## SMD1A (Small nuclear ribonucleoprotein SmD1a) in Arabidopsis thaliana [Q9SSF1]

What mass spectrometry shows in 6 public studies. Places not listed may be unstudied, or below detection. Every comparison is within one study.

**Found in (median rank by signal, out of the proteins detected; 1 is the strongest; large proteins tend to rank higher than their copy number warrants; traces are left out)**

cultured cells; no. 2200 of 4700 (2 studies, 810 to 3600)
root; no. 2900 of 6100 (2 studies, 1500 to 4300)
whole plant; no. 6800 of 10000 (1 study)

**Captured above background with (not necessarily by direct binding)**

PININ-TurboID vs TurboID-YFP control [streptavidin pull-downs from 10-day-old Arabidopsis thaliana seedlings]: 4.8-fold (n=3)